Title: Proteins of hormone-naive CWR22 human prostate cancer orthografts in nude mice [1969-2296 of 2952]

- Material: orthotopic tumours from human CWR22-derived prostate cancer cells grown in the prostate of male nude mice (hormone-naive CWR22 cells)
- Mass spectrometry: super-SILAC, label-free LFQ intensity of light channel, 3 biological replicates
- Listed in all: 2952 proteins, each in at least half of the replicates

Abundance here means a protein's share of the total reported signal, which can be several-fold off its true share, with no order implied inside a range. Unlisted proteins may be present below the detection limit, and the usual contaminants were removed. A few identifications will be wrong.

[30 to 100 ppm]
gene	protein id	protein name
AADAT	Q8N5Z0	Kynurenine/alpha-aminoadipate aminotransferase, mitochondrial
AAK1	Q2M2I8	AP2-associated protein kinase 1
ABAT	P80404	4-aminobutyrate aminotransferase, mitochondrial
ACP1	P24666	Low molecular weight phosphotyrosine protein phosphatase
ACP6	Q9NPH0	Lysophosphatidic acid phosphatase type 6
ADIRF	Q15847	Adipogenesis regulatory factor
AFTPH	Q6ULP2	Aftiphilin
AGFG1	P52594	Arf-GAP domain and FG repeat-containing protein 1
AGPAT1	Q99943	1-acyl-sn-glycerol-3-phosphate acyltransferase alpha
AK6	Q9Y3D8	Adenylate kinase isoenzyme 6
ALAD	P13716	Delta-aminolevulinic acid dehydratase
ALG11	Q2TAA5	GDP-Man:Man(3)GlcNAc(2)-PP-Dol alpha-1,2-mannosyltransferase
ANAPC2	Q9UJX6	Anaphase-promoting complex subunit 2
ANKRD16	Q6P6B7	Ankyrin repeat domain-containing protein 16
ARFGEF1	Q9Y6D6	Brefeldin A-inhibited guanine nucleotide-exchange protein 1
ARHGEF1	Q92888	Rho guanine nucleotide exchange factor 1
ARHGEF12	Q9NZN5	Rho guanine nucleotide exchange factor 12
ARL3	P36405	ADP-ribosylation factor-like protein 3
ARPIN	Q7Z6K5	Arpin
ARSA	P15289	Arylsulfatase A
ASPH	Q12797	Aspartyl/asparaginyl beta-hydroxylase
ATE1	O95260	Arginyl-tRNA--protein transferase 1
ATG7	O95352	Ubiquitin-like modifier-activating enzyme ATG7
ATL3	Q6DD88	Atlastin-3
ATOX1	O00244	Copper transport protein ATOX1
ATPAF2	Q8N5M1	ATP synthase mitochondrial F1 complex assembly factor 2
ATRX	P46100	Transcriptional regulator ATRX
AZGP1	P25311	Zinc-alpha-2-glycoprotein
B2R5J1	B2R5J1	cDNA, FLJ92494, highly similar to Homo sapiens GABA(A) receptor-associated protein (GABARAP), mRNA
BABAM1	Q9NWV8	BRISC and BRCA1-A complex member 1
BAG1	Q99933	BAG family molecular chaperone regulator 1
BID	P55957	BH3-interacting domain death agonist
BLOC1S3	Q6QNY0	Biogenesis of lysosome-related organelles complex 1 subunit 3
BRD7	Q9NPI1	Bromodomain-containing protein 7
BTAF1	O14981	TATA-binding protein-associated factor 172
BUD23	O43709	18S rRNA (guanine-N(7))-methyltransferase
CASP8	Q14790	Caspase-8
CCNT1	O60563	Cyclin-T1
CENPB	P07199	Major centromere autoantigen B
CEP43	O95684	Centrosomal protein 43
CERT1	Q9Y5P4	Ceramide transfer protein
CHPT1	Q8WUD6	Cholinephosphotransferase 1
CIZ1	Q9ULV3	Cip1-interacting zinc finger protein
CKAP2	Q8WWK9	Cytoskeleton-associated protein 2
CLASP1	Q7Z460	CLIP-associating protein 1
CLASP2	O75122	CLIP-associating protein 2
CLDN3	O15551	Claudin-3
CLUH	O75153	Clustered mitochondria protein homolog
CMC1	Q7Z7K0	COX assembly mitochondrial protein homolog
CMTR1	Q8N1G2	Cap-specific mRNA (nucleoside-2'-O-)-methyltransferase 1
COA7	Q96BR5	Cytochrome c oxidase assembly factor 7
COBLL1	Q53SF7	Cordon-bleu protein-like 1
COL6A1	P12109	Collagen alpha-1(VI) chain
COMMD5	Q9GZQ3	COMM domain-containing protein 5
COMMD9	Q9P000	COMM domain-containing protein 9
COPG2	Q9UBF2	Coatomer subunit gamma-2
COQ6	Q9Y2Z9	Ubiquinone biosynthesis monooxygenase COQ6, mitochondrial
COX3	B4YCG0	Cytochrome c oxidase subunit 3
CRELD1	Q96HD1	Protein disulfide isomerase CRELD1
CRLF3	Q8IUI8	Cytokine receptor-like factor 3
CRYZL1	O95825	Quinone oxidoreductase-like protein 1
CSTF2	P33240	Cleavage stimulation factor subunit 2
CTDP1	Q9Y5B0	RNA polymerase II subunit A C-terminal domain phosphatase
CWF19L1	Q69YN2	CWF19-like protein 1
CXorf38	Q8TB03	Uncharacterized protein CXorf38
CYBC1	Q9BQA9	Cytochrome b-245 chaperone 1
CYFIP1	Q7L576	Cytoplasmic FMR1-interacting protein 1
D7RF68	D7RF68	non-specific serine/threonine protein kinase
DDX28	Q9NUL7	Probable ATP-dependent RNA helicase DDX28
DDX3X	O00571	ATP-dependent RNA helicase DDX3X
DDX55	Q8NHQ9	ATP-dependent RNA helicase DDX55
DENND3	A2RUS2	DENN domain-containing protein 3
DHPS	P49366	Deoxyhypusine synthase
DHRS13	Q6UX07	Dehydrogenase/reductase SDR family member 13
DHRS2	Q13268	Dehydrogenase/reductase SDR family member 2, mitochondrial
DLG1	Q12959	Disks large homolog 1
DNAJC2	Q99543	DnaJ homolog subfamily C member 2
DNAJC9	Q8WXX5	DnaJ homolog subfamily C member 9
DNTTIP1	Q9H147	Deoxynucleotidyltransferase terminal-interacting protein 1
DOCK8	Q8NF50	Dedicator of cytokinesis protein 8
DSCC1	Q9BVC3	Sister chromatid cohesion protein DCC1
ECE1	P42892	Endothelin-converting enzyme 1
EDC3	Q96F86	Enhancer of mRNA-decapping protein 3
EGLN1	Q9GZT9	Egl nine homolog 1
EHD4	Q9H223	EH domain-containing protein 4
EIF2D	P41214	Eukaryotic translation initiation factor 2D
EIF3F	O00303	Eukaryotic translation initiation factor 3 subunit F
EIF3L	Q9Y262	Eukaryotic translation initiation factor 3 subunit L
ELOVL1	Q9BW60	Very long chain fatty acid elongase 1
ENPP4	Q9Y6X5	Bis(5'-adenosyl)-triphosphatase ENPP4
ENTPD2	Q9Y5L3	Ectonucleoside triphosphate diphosphohydrolase 2
EP400	Q96L91	E1A-binding protein p400
EPS15L1	Q9UBC2	Epidermal growth factor receptor substrate 15-like 1
EXOC7	Q9UPT5	Exocyst complex component 7
EXOC8	Q8IYI6	Exocyst complex component 8
EXOSC4	Q9NPD3	Exosome complex component RRP41
EXOSC6	Q5RKV6	Exosome complex component MTR3
FAM136A	Q96C01	Protein FAM136A
FAS	P25445	Tumor necrosis factor receptor superfamily member 6
FASTKD2	Q9NYY8	FAST kinase domain-containing protein 2, mitochondrial
FDX1	P10109	Adrenodoxin, mitochondrial
FHIP2A	Q5W0V3	FHF complex subunit HOOK interacting protein 2A
FKBP15	Q5T1M5	FK506-binding protein 15
FOXA1	P55317	Hepatocyte nuclear factor 3-alpha
FTSJ3	Q8IY81	pre-rRNA 2'-O-ribose RNA methyltransferase FTSJ3
FYCO1	Q9BQS8	FYVE and coiled-coil domain-containing protein 1
GALNT2	Q10471	Polypeptide N-acetylgalactosaminyltransferase 2
GALNT3	Q14435	Polypeptide N-acetylgalactosaminyltransferase 3
GAPVD1	Q14C86	GTPase-activating protein and VPS9 domain-containing protein 1
GATAD2B	Q8WXI9	Transcriptional repressor p66-beta
GATD1	Q8NB37	Glutamine amidotransferase-like class 1 domain-containing protein 1
GCAT	O75600	2-amino-3-ketobutyrate coenzyme A ligase, mitochondrial
GFM2	Q969S9	Ribosome-releasing factor 2, mitochondrial
GGPS1	O95749	Geranylgeranyl pyrophosphate synthase
GHDC	Q8N2G8	GH3 domain-containing protein
GIGYF2	Q6Y7W6	GRB10-interacting GYF protein 2
GLRX5	Q86SX6	Glutaredoxin-related protein 5, mitochondrial
GMPS	P49915	GMP synthase [glutamine-hydrolyzing]
GNA13	Q14344	Guanine nucleotide-binding protein subunit alpha-13
GOLGA4	Q13439	Golgin subfamily A member 4
GRPEL1	Q9HAV7	GrpE protein homolog 1, mitochondrial
GTF2E2	P29084	Transcription initiation factor IIE subunit beta
GTF2F1	P35269	General transcription factor IIF subunit 1
GTPBP3	Q969Y2	5-taurinomethyluridine-[tRNA] synthase subunit GTPB3, mitochondrial
GTPBP6	O43824	Putative GTP-binding protein 6
GYG1	P46976	Glycogenin-1
GYS1	P13807	Glycogen [starch] synthase, muscle
H6PD	O95479	GDH/6PGL endoplasmic bifunctional protein
HACD2	Q6Y1H2	Very-long-chain (3R)-3-hydroxyacyl-CoA dehydratase 2
HDGFL2	Q7Z4V5	Hepatoma-derived growth factor-related protein 2
HEATR1	B2RWN5	HEAT repeat-containing protein 1
HEATR5B	Q9P2D3	HEAT repeat-containing protein 5B
HECTD1	Q9ULT8	E3 ubiquitin-protein ligase HECTD1
HELZ2	Q9BYK8	3'-5' exoribonuclease HELZ2
HIRIP3	Q9BW71	HIRA-interacting protein 3
HPF1	Q9NWY4	Histone PARylation factor 1
IGF2BP2	Q9Y6M1	Insulin-like growth factor 2 mRNA-binding protein 2
IREB2	P48200	Iron-responsive element-binding protein 2
KDM2A	Q9Y2K7	Lysine-specific demethylase 2A
KIFBP	Q96EK5	KIF-binding protein
KLK2	P20151	Kallikrein-2
KTI12	Q96EK9	Protein KTI12 homolog
L1RE1	Q9UN81	LINE-1 retrotransposable element ORF1 protein
LAMC1	P11047	Laminin subunit gamma-1
LCMT1	Q9UIC8	Leucine carboxyl methyltransferase 1
LCP1	P13796	Plastin-2
LDHD	Q86WU2	Probable D-lactate dehydrogenase, mitochondrial
LDLR	P01130	Low-density lipoprotein receptor
LGALS8	O00214	Galectin-8
LRPAP1	P30533	Alpha-2-macroglobulin receptor-associated protein
LSG1	Q9H089	Large subunit GTPase 1 homolog
LYRM4	Q9HD34	LYR motif-containing protein 4
LZTFL1	Q9NQ48	Leucine zipper transcription factor-like protein 1
MAT2B	Q9NZL9	Methionine adenosyltransferase 2 subunit beta
MBD2	Q9UBB5	Methyl-CpG-binding domain protein 2
MCFD2	Q8NI22	Multiple coagulation factor deficiency protein 2
ME1	P48163	NADP-dependent malic enzyme
MECP2	P51608	Methyl-CpG-binding protein 2
MED20	Q9H944	Mediator of RNA polymerase II transcription subunit 20
METTL13	Q8N6R0	eEF1A lysine and N-terminal methyltransferase
MFF	Q9GZY8	Mitochondrial fission factor
MICAL1	Q8TDZ2	[F-actin]-monooxygenase MICAL1
MIEN1	Q9BRT3	Migration and invasion enhancer 1
MIS12	Q9H081	Protein MIS12 homolog
MLPH	Q9BV36	Melanophilin
MPHOSPH8	Q99549	M-phase phosphoprotein 8
MRM3	Q9HC36	rRNA methyltransferase 3, mitochondrial
MROH1	Q8NDA8	Maestro heat-like repeat-containing protein family member 1
MRPL32	Q9BYC8	Large ribosomal subunit protein bL32m
MRPL51	Q4U2R6	Large ribosomal subunit protein mL51
MRPS10	P82664	Small ribosomal subunit protein uS10m
MRPS21	P82921	Small ribosomal subunit protein bS21m
MTMR6	Q9Y217	Phosphatidylinositol-3,5-bisphosphate 3-phosphatase MTMR6
MVB12A	Q96EY5	Multivesicular body subunit 12A
MYD88	Q99836	Myeloid differentiation primary response protein MyD88
MYDGF	Q969H8	Myeloid-derived growth factor
MYO19	Q96H55	Unconventional myosin-XIX
NCAPH	Q15003	Condensin complex subunit 2
NFATC2IP	Q8NCF5	NFATC2-interacting protein
NHERF1	O14745	Na(+)/H(+) exchange regulatory cofactor NHE-RF1
NISCH	Q9Y2I1	Nischarin
NIT1	Q86X76	Deaminated glutathione amidase
NMT1	P30419	Glycylpeptide N-tetradecanoyltransferase 1
NOP53	Q9NZM5	Ribosome biogenesis protein NOP53
NOP9	Q86U38	Nucleolar protein 9
NPM2	Q86SE8	Nucleoplasmin-2
NQO2	P16083	Ribosyldihydronicotinamide dehydrogenase [quinone]
NSD2	O96028	Histone-lysine N-methyltransferase NSD2
NSMCE1	Q8WV22	Non-structural maintenance of chromosomes element 1 homolog
NSUN2	Q08J23	RNA cytosine C(5)-methyltransferase NSUN2
NT5C3B	Q969T7	7-methylguanosine phosphate-specific 5'-nucleotidase
NUDT16	Q96DE0	U8 snoRNA-decapping enzyme
NXF2	Q9GZY0	Nuclear RNA export factor 2
OMA1	Q96E52	Metalloendopeptidase OMA1, mitochondrial
OTUD6B	Q8N6M0	Deubiquitinase OTUD6B
PA2G4	Q9UQ80	Proliferation-associated protein 2G4
PACSIN1	Q9BY11	Protein kinase C and casein kinase substrate in neurons protein 1
PALS1	Q8N3R9	Protein PALS1
PARN	O95453	Poly(A)-specific ribonuclease PARN
PARP9	Q8IXQ6	Protein mono-ADP-ribosyltransferase PARP9
PCYOX1	Q9UHG3	Prenylcysteine oxidase 1
PDLIM1	O00151	PDZ and LIM domain protein 1
PDS5B	Q9NTI5	Sister chromatid cohesion protein PDS5 homolog B
PECR	Q9BY49	Peroxisomal trans-2-enoyl-CoA reductase
PEF1	Q9UBV8	Peflin
PEPD	P12955	Xaa-Pro dipeptidase
PEX14	O75381	Peroxisomal membrane protein PEX14
PEX16	Q9Y5Y5	Peroxisomal membrane protein PEX16
PEX19	P40855	Peroxisomal biogenesis factor 19
PHAX	Q9H814	Phosphorylated adapter RNA export protein
PHC2	Q8IXK0	Polyhomeotic-like protein 2
PHKA1	P46020	Phosphorylase b kinase regulatory subunit alpha, skeletal muscle isoform
PIH1D1	Q9NWS0	PIH1 domain-containing protein 1
PIR	O00625	Pirin
PKN1	Q16512	Serine/threonine-protein kinase N1
PLD3	Q8IV08	5'-3' exonuclease PLD3
PLPBP	O94903	Pyridoxal phosphate homeostasis protein
PMF1	Q6P1K2	Polyamine-modulated factor 1
POLA2	Q14181	DNA polymerase alpha subunit B
POLD2	P49005	DNA polymerase delta subunit 2
POMK	Q9H5K3	Protein O-mannose kinase
PPCDC	Q96CD2	Phosphopantothenoylcysteine decarboxylase
PPM1B	O75688	Protein phosphatase 1B
PPP6R1	Q9UPN7	Serine/threonine-protein phosphatase 6 regulatory subunit 1
PRC1	O43663	Protein regulator of cytokinesis 1
PREB	Q9HCU5	Guanine nucleotide-exchange factor SEC12
PRPF6	O94906	Pre-mRNA-processing factor 6
PRPF8	Q6P2Q9	Pre-mRNA-processing-splicing factor 8
PSMF1	Q92530	Proteasome inhibitor PI31 subunit
PTGR1	Q14914	Prostaglandin reductase 1
PTPN1	P18031	Tyrosine-protein phosphatase non-receptor type 1
RAD50	Q92878	DNA repair protein RAD50
RALBP1	Q15311	RalA-binding protein 1
RB1	P06400	Retinoblastoma-associated protein
RBM27	Q9P2N5	RNA-binding protein 27
RCN2	Q14257	Reticulocalbin-2
RHBDD3	Q9Y3P4	Rhomboid domain-containing protein 3
RNASET2	O00584	Ribonuclease T2
RNF113A	O15541	E3 ubiquitin-protein ligase RNF113A
RNF114	Q9Y508	E3 ubiquitin-protein ligase RNF114
RNF40	O75150	E3 ubiquitin-protein ligase BRE1B
RNGTT	O60942	mRNA-capping enzyme
RP2	O75695	Protein XRP2
RPL13A	P40429	Large ribosomal subunit protein uL13
RPL26L1	Q9UNX3	Ribosomal protein uL24-like
RRM2	P31350	Ribonucleoside-diphosphate reductase subunit M2
SCLY	Q96I15	Selenocysteine lyase
SCML2	Q9UQR0	Sex comb on midleg-like protein 2
SCPEP1	Q9HB40	Retinoid-inducible serine carboxypeptidase
SCYL2	Q6P3W7	SCY1-like protein 2
SEC62	Q99442	Translocation protein SEC62
SERPINH1	P50454	Serpin H1
SET	Q01105	Protein SET
SF3A3	Q12874	Splicing factor 3A subunit 3
SH2D4A	Q9H788	SH2 domain-containing protein 4A
SIGIRR	Q6IA17	Single Ig IL-1-related receptor
SIL1	Q9H173	Nucleotide exchange factor SIL1
SIRT5	Q9NXA8	NAD-dependent protein deacylase sirtuin-5, mitochondrial
SKIC2	Q15477	Superkiller complex protein 2
SLAIN2	Q9P270	SLAIN motif-containing protein 2
SLC16A1	P53985	Monocarboxylate transporter 1
SLC25A12	O75746	Electrogenic aspartate/glutamate antiporter SLC25A12, mitochondrial
SLC33A1	O00400	Acetyl-coenzyme A transporter 1
SLC38A2	Q96QD8	Sodium-coupled neutral amino acid symporter 2
SLC4A1AP	Q9BWU0	Kanadaptin
SLC7A1	P30825	High affinity cationic amino acid transporter 1
SMPDL3B	Q92485	Acid sphingomyelinase-like phosphodiesterase 3b
SMYD5	Q6GMV2	Protein-lysine N-trimethyltransferase SMYD5
SOAT1	P35610	Sterol O-acyltransferase 1
SQSTM1	Q13501	Sequestosome-1
SRA1	Q9HD15	Steroid receptor RNA activator 1
SRP19	P09132	Signal recognition particle 19 kDa protein
SRP72	O76094	Signal recognition particle subunit SRP72
STK24	Q9Y6E0	Serine/threonine-protein kinase 24
STRAP	Q9Y3F4	Serine-threonine kinase receptor-associated protein
SYNJ2BP	P57105	Synaptojanin-2-binding protein
TASOR	Q9UK61	Protein TASOR
TATDN1	Q6P1N9	Deoxyribonuclease TATDN1
TCEA3	O75764	Transcription elongation factor A protein 3
TDRKH	Q9Y2W6	Tudor and KH domain-containing protein
TEFM	Q96QE5	Transcription elongation factor, mitochondrial
TERF2IP	Q9NYB0	Telomeric repeat-binding factor 2-interacting protein 1
TFB1M	Q8WVM0	Dimethyladenosine transferase 1, mitochondrial
TFG	Q92734	Protein TFG
THOC6	Q86W42	THO complex subunit 6
TIGAR	Q9NQ88	Fructose-2,6-bisphosphatase TIGAR
TIMMDC1	Q9NPL8	Complex I assembly factor TIMMDC1, mitochondrial
TMCC3	Q9ULS5	Transmembrane and coiled-coil domain protein 3
TMEM30A	Q9NV96	Cell cycle control protein 50A
TONSL	Q96HA7	Tonsoku-like protein
TOR2A	Q5JU69	Torsin-2A
TRAPPC8	Q9Y2L5	Trafficking protein particle complex subunit 8
TRIM47	Q96LD4	E3 ubiquitin-protein ligase TRIM47
TTC1	Q99614	Tetratricopeptide repeat protein 1
TTC19	Q6DKK2	Tetratricopeptide repeat protein 19, mitochondrial
TTF2	Q9UNY4	Transcription termination factor 2
TWF2	Q6IBS0	Twinfilin-2
UAP1L1	Q3KQV9	UDP-N-acetylhexosamine pyrophosphorylase-like protein 1
UBE2J1	Q9Y385	Ubiquitin-conjugating enzyme E2 J1
UBR2	Q8IWV8	E3 ubiquitin-protein ligase UBR2
UBXN1	Q04323	UBX domain-containing protein 1
UFD1	Q92890	Ubiquitin recognition factor in ER-associated degradation protein 1
UHRF1	Q96T88	E3 ubiquitin-protein ligase UHRF1
UNC13B	O14795	Protein unc-13 homolog B
UQCC1	Q9NVA1	Ubiquinol-cytochrome c reductase complex assembly factor 1
URB1	O60287	Nucleolar pre-ribosomal-associated protein 1
USP15	Q9Y4E8	Ubiquitin carboxyl-terminal hydrolase 15
USP47	Q96K76	Ubiquitin carboxyl-terminal hydrolase 47
USP7	Q93009	Ubiquitin carboxyl-terminal hydrolase 7
VARS2	Q5ST30	Valine--tRNA ligase, mitochondrial
VIRMA	Q69YN4	Protein virilizer homolog
VPS50	Q96JG6	Syndetin
VRK2	Q86Y07	Serine/threonine-protein kinase VRK2
WAPL	Q7Z5K2	Wings apart-like protein homolog
WASF2	Q9Y6W5	Actin-binding protein WASF2
WDR12	Q9GZL7	Ribosome biogenesis protein WDR12
WDR55	Q9H6Y2	WD repeat-containing protein 55
XPNPEP3	Q9NQH7	Xaa-Pro aminopeptidase 3
XPO4	Q9C0E2	Exportin-4
XYLB	O75191	Xylulose kinase
YIPF5	Q969M3	Protein YIPF5
YKT6	O15498	Synaptobrevin homolog YKT6
ZC3H18	Q86VM9	Zinc finger CCCH domain-containing protein 18
ZKSCAN1	P17029	Zinc finger protein with KRAB and SCAN domains 1
ZNF316	A6NFI3	Zinc finger protein 316
ZNF428	Q96B54	Zinc finger protein 428
ZNF592	Q92610	Zinc finger protein 592
ZNF598	Q86UK7	E3 ubiquitin-protein ligase ZNF598